## JEQ12_002279 – Importin-5 in Ovis aries [A0A836CYR8]

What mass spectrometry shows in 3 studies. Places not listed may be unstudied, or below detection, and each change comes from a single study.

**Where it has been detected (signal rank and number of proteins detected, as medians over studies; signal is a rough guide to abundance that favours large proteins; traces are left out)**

  lymphatic muscle cells  no. 150 of 770 (1 study)
  liver  no. 1500 of 4800 (1 study)

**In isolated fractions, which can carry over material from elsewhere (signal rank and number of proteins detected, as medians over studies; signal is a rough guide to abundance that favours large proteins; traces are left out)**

  amniotic epithelial cells, culture medium  no. 460 of 2400 (1 study)